== Liver proteome after platelet depletion in tunicamycin-treated mice ==

Mice were given tunicamycin, a glycosylation inhibitor that causes ER stress and fatty liver, together with either an anti-GPIbα antibody that removes circulating platelets or an isotype control antibody. Whole liver from the two groups was compared to see how loss of platelets alters the liver proteome during ER stress.

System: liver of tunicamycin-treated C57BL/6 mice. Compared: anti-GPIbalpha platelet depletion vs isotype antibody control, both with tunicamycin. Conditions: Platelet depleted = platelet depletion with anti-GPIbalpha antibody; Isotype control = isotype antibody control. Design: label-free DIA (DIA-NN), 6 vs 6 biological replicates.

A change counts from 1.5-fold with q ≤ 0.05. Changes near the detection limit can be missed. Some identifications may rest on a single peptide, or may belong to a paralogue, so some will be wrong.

Of 7050 proteins tested, 2 were higher and 1 lower in “Platelet depleted” than in “Isotype control”.

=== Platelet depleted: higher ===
symbol	accession	fold_change	replicates_agreeing
Ophn1	Q99J31	6.3x	2/2
Fam193a	Q8CGI1	5.2x	3/3

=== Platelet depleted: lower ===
symbol	accession	fold_change	replicates_agreeing
Pf4	Q9Z126	2.3x	6/6

Platelet factor 4, a chemokine stored in platelet alpha granules, is lower after depletion, consistent with fewer platelets in the liver. Oligophrenin-1 and FAM193A are higher, but neither has an obvious link to platelets or ER stress, so these changes should be treated with caution.